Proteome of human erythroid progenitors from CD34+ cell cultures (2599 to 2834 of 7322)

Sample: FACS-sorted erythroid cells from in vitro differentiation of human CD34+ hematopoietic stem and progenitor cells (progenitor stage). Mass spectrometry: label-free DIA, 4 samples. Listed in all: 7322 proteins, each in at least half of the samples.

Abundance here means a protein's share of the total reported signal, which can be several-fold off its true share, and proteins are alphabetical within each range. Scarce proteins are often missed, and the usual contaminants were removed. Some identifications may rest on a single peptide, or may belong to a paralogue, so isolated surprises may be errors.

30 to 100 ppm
- AATF
- ABI1
- ACADS
- ACAP2
- ADA
- AHCTF1
- AIP
- ALDH1B1
- ALG5
- AMPD2
- ARHGEF6
- ASCC3
- ASF1B
- ATL2
- ATP2B4
- ATP5MF-PTCD1
- ATXN7L3B
- AUP1
- BTG3
- C8orf33
- CA8
- CCDC22
- CD151
- CD320
- CHAF1A
- CHMP1B
- CHURC1
- CKS1B
- CKS2
- CMIP
- CMSS1
- CNOT2
- CNOT3
- COPG2
- COPS7B
- COX6A1
- CPVL
- CSNK2A2
- CTBP2
- CTNND1
- CTSS
- CYB5R1
- DDAH2
- DDX20
- DDX25
- DDX56
- DEF6
- DERA
- DIP2B
- DMAP1
- DMTN
- DOCK11
- EIF1AX
- EIF2B2
- EIF2B5
- EIF4E2
- ELF1
- ELP1
- EXOC2
- EXOC7
- EXOSC5
- F11R
- FAM210A
- FAM210B
- FBXO22
- FLYWCH2
- G6PC3
- GALK1
- GAPVD1
- GNA13
- GNAQ
- GNL1
- GNPNAT1
- GON7
- GPD1L
- GTF2A2
- HAUS1
- HCCS
- HDAC7
- HDHD5
- HECTD1
- HINT2
- HSD17B11
- HTRA2
- IBA57
- IL2RG
- IPO8
- ITPR1
- ITSN1
- JAGN1
- KEAP1
- KIF4A
- L2HGDH
- LAMTOR4
- LARP4
- LARP7
- LSG1
- LSM14B
- MAGED2
- MAN2B1
- MAP3K7
- MEPCE
- METTL3
- MICOS13
- MORF4L1
- MORF4L2
- MPG
- MRPL15
- MRPS10
- MRPS18B
- MRPS30
- MTFP1
- NAA25
- NACC1
- NBN
- NCK1
- NDUFA6
- NDUFAF3
- NDUFS3
- NELFCD
- NFATC1
- NFYC
- NGDN
- NIBAN1
- NLE1
- NMD3
- NOC3L
- NOL10
- NOP53
- NQO2
- NRBP1
- NUBP2
- NUDCD3
- NUDT16
- NUDT3
- NUFIP2
- OBP2B
- OR10A4
- ORC2
- OTUD6B
- OXNAD1
- PARN
- PATL1
- PCYOX1
- PDLIM7
- PDYN
- PELO
- PGM1
- PIK3IP1
- PLIN2
- POLA2
- POLD3
- POR
- PPIL4
- PPM1F
- PPP1R10
- PPP1R9B
- PPP4R1
- PPP4R2
- PPP4R3A
- PRKACB
- PRMT3
- PRP4K
- PSMB10
- PSMB8
- PSMB9
- PTMS
- RAB27B
- RAB5A
- RABL3
- RABL6
- RB1
- RBM15
- RBM22
- RFC1
- RFT1
- RGS10
- RIC8A
- RIOX1
- RNF130
- ROMO1
- RPP30
- RRP1B
- RRP8
- RUFY1
- SARS2
- SCAF11
- SCARB1
- SDCBP
- SEC16A
- SEC23A
- SEH1L
- SEPTIN1
- SERPING1
- SLC2A1
- SLC38A7
- SLC4A1AP
- SMARCD2
- SMARCE1
- SMIM1
- SMIM20
- SMTN
- SPOUT1
- SS18
- STAM
- STIM1
- STX10
- STX8
- STXBP3
- SUGP2
- SUMF2
- SVIP
- TACC1
- TCHP
- THOC6
- TM9SF2
- TM9SF3
- TMEM164
- TMEM59
- TNPO3
- TRIM33
- TRIM4
- TRIP12
- TSC22D1
- TSNAX
- TTC38
- TXN2
- UBA5
- UBE2S
- UBE2T
- UPF2
- WASF2
- WDR44
- ZC3HC1
- ZMAT2
- ZNF512